## Metronidazole versus placebo: plasma fatty acids and bile acids in high-fat-fed 129S6/SvEvTac mice

129S6/SvEvTac mice received metronidazole or placebo in their drinking water from 6 weeks of age and were fed a 60% fat diet from 7 to 11 weeks. Metronidazole kills anaerobic bacteria, which dominate the gut microbiota. Fasting plasma was analysed by reversed-phase LC-MS in negative ion mode.

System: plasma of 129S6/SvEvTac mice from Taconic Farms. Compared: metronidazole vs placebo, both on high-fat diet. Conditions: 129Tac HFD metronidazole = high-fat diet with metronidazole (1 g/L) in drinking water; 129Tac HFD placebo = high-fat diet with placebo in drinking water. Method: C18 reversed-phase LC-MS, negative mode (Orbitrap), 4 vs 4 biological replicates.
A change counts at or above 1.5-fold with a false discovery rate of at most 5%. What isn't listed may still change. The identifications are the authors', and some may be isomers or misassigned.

Of 31 compounds compared, none was higher and 1 lower in “129Tac HFD metronidazole” than in “129Tac HFD placebo”.

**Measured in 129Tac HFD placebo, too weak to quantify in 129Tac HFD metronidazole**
name	replicates_detected
Taurodeoxycholic acid	4/4

Taurodeoxycholic acid was not detected in metronidazole-treated mice. It is the taurine conjugate of deoxycholic acid, a secondary bile acid formed by anaerobic gut bacteria through 7α-dehydroxylation of cholic acid and then conjugated in the liver, so its loss fits depletion of these microbes.